# Tetraspanin (Tspan15) in Rattus norvegicus

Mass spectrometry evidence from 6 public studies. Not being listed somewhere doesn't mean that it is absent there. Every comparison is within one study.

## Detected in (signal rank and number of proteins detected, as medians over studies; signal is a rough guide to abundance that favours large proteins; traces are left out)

trigeminal ganglion  no. 2600 of 4800 (1 study)
glomerulus  no. 3300 of 6200 (1 study)
spinal cord  no. 3700 of 6700 (2 studies, 3300 to 4000)
kidney tubules  no. 3700 of 5900 (1 study)

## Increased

7-day myotubes vs undifferentiated myoblasts — membrane-enriched fraction of rat L6 myoblast cell line differentiated into myotubes — 1.5x (n=3)

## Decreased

NHE6 knockout vs wild type — hippocampus of 8.5-month-old male rats — 1.6x (n=7)